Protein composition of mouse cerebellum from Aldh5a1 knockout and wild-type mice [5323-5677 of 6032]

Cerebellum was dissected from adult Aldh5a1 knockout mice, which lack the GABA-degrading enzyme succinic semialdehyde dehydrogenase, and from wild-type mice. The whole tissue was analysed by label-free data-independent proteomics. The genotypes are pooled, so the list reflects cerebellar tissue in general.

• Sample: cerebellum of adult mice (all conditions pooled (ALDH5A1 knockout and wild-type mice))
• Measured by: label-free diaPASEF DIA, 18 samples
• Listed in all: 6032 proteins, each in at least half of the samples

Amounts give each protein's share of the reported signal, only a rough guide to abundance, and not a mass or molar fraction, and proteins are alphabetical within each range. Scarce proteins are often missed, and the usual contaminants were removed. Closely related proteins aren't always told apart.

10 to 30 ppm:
• 4933427D14Rik
• Aar2
• Abca7
• Abcc4
• Abcc8
• Acvr1b
• Adcyap1
• Adgrg1
• Afap1l2
• Akap8l
• Angel2
• Ankle2
• Ankrd29
• Ankrd50
• Ano6
• Ap3b1
• Ap4m1
• Apc
• Arhgap17
• Arhgef1
• Arhgef10
• Arl2bp
• Arl5a
• Arl6ip4
• Armh3
• Arrb2
• Atg12
• Atg16l1
• Atrn
• Axin1
• Bcat2
• Bloc1s2
• Bnip3
• Bod1l
• Bop1
• Brinp1
• Btaf1
• C2cd2
• Cachd1
• Cacng3
• Cactin
• Camkmt
• Cars2
• Cbl
• Ccdc134
• Cdc42se2
• Cdh10
• Cdh20
• Chd8
• Chmp2b
• Col6a2
• Coq8a
• Coq8b
• Cpt1c
• Creld2
• Crppa
• Dcaf1
• Dcaf11
• Dcp2
• Ddo
• Ddx18
• Decr2
• Dennd4c
• Dennd5b
• Des
• Dhx38
• Dhx8
• Dlgap3
• Dnaja4
• Dnajc16
• Dnajc9
• Dnal1
• Dohh
• Dop1b
• Dtd2
• Eepd1
• Ep400
• Ephb3
• Erap1
• Esrra
• Fads6
• Fer
• Fermt3
• Fgd4
• Fkbp15
• Gabrb1
• Galns
• Ganc
• Gca
• Gcsh
• Golga1
• Golga4
• Golga5
• Gpam
• Gpc4
• Gprasp1
• Grk6
• Gstt2
• Gtdc1
• Gtf2f1
• Hacd2
• Heca
• Hectd1
• Hook1
• Hscb
• Ift122
• Igf1r
• Igkc
• Il6st
• Inpp5e
• Insr
• Ints4
• Ints5
• Ints6
• Ints7
• Ip6k1
• Ipo8
• Itgb5
• Itpr3
• Jakmip3
• Jmjd1c
• Jph1
• Jph3
• Kat5
• Katnb1
• Kctd16
• Kctd3
• Kctd6
• Kiaa0319l
• Krit1
• Ksr1
• Lama5
• Lhpp
• Limk1
• Lrfn4
• Lrp1b
• Lrrn1
• Lurap1
• Maged1
• Magi3
• Man2a2
• Map2k5
• Mapk14
• Matk
• Mbd2
• Mcmbp
• Meak7
• Med14
• Med8
• Mepce
• Mief1
• Mkln1
• Mpdz
• Mpp7
• Mrpl10
• Mrpl27
• Mrps18c
• Mrps6
• Msrb2
• Mtatp6
• Mterf2
• Mtmr3
• Mturn
• Narf
• Nat10
• Nde1
• Ndn
• Nelfe
• Nmnat2
• Nol3
• Nrgn
• Ntaq1
• Nudt12
• Nup188
• Nyap2
• Odr4
• Ogfrl1
• Optn
• Os9
• Oscp1
• Ostf1
• Ovca2
• Oxnad1
• P4htm
• Pagr1a
• Pank2
• Pank4
• Parg
• Pars2
• Patj
• Phlpp1
• Pja2
• Pkd2
• Plcd4
• Plekhf1
• Plekhm2
• Plg
• Plpp4
• Plxna3
• Plxnc1
• Polr1d
• Pon1
• Ppp1r13b
• Prmt3
• Psen1
• Psmg3
• Ptn
• Ptprn
• Ptprr
• Pus7
• Pwp1
• Qrich1
• Qrsl1
• Rabepk
• Rabl2
• Rasa2
• Rasal1
• Rb1cc1
• Rbmxl1
• Rfk
• Rftn1
• Rgs12
• Rictor
• Rilpl1
• Rmnd1
• Rps6kc1
• Rufy1
• Rufy2
• Scaf1
• Scn1a
• Scn8a
• Sephs2
• Serpina3n
• Serpinc1
• Sez6
• Sh3gl3
• Shisa9
• Shroom2
• Sike1
• Sipa1l2
• Sirt3
• Skt
• Slc13a5
• Slc25a16
• Slc25a32
• Slc30a7
• Slc6a6
• Slc7a1
• Slc9a7
• Smg1
• Smg8
• Smyd5
• Sorbs3
• Spock1
• Sptlc1
• Srpk1
• Ssbp1
• Stk32c
• Stn1
• Stx18
• Syt6
• Szrd1
• Tarbp2
• Tbc1d23
• Tbc1d7
• Tbpl1
• Tcaf1
• Tdrd3
• Tgm2
• Timm17b
• Tmeff1
• Tmem165
• Tmem177
• Tmem181a
• Tmem237
• Tox4
• Tram1l1
• Trip11
• Tsc1
• Tsc22d2
• Tspan5
• Ttc33
• Ttpal
• Ubac2
• Ube2g2
• Ubr2
• Ubr5
• Unc13c
• Unk
• Upf3b
• Usf2
• Usp11
• Usp19
• Uvrag
• Vangl2
• Vps13d
• Vps37b
• Vps41
• Vrk3
• Wasf2
• Wdr24
• Wdr91
• Wtap
• Xpnpep3
• Ypel5
• Ythdf1
• Zc3h11a
• Zcchc17
• Zer1
• Zfp512b
• Zfyve21
• Zmym2
• Zmym3
• Znf532
• Zng1

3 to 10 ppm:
• Abcb9
• Ankib1
• Ap4e1
• Asb13
• Brd2
• Cnksr3
• Coil
• Cpeb4
• Dop1a
• Epg5
• Exosc1
• Fam151b
• Fndc3a
• Gcc2
• Gm21985
• Gnl3l
• Itga1
• Kctd17
• Khdrbs3
• Mkrn2
• Myo9a
• Nfkb1
• Pcid2
• Pkn1
• Pom121
• Ppcs
• Prrc2b
• Rars2
• Rragb
• Sec24d
• Sgsh
• Shc3
• Shprh
• Stk16
• Taf10
• Tbc1d22a
• Tbc1d5
• Tmf1
• Usp22
• Wdr12